Title: FMN hydroxy acid dehydrogenase domain-containing protein (CELE_F41E6.5) in Caenorhabditis elegans

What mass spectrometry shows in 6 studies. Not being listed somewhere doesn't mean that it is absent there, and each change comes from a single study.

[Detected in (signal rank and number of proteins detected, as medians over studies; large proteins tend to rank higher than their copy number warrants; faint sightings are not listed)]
- young adult  #2400 of 5400 (1 study)
- whole animal  #2900 of 4300 (1 study)

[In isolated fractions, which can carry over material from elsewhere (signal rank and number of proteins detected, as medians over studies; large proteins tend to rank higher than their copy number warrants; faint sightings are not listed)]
- whole animal, insoluble fraction  #430 of 3900 (1 study)

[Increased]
- whole adult Caenorhabditis elegans worms fed E. coli HT115; adult day 12 vs adult day 2, both control RNAi: 1.6x (n=5)
- whole wild-type Caenorhabditis elegans worms grown on E. coli; metformin (100 mM) vs untreated, in wild-type worms: 1.7x (n=3)

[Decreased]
- whole L1 larvae of Caenorhabditis elegans (wild type N2); UV-B (60 mJ/cm2, 6 h) vs mock treatment: 1.6x (n=5)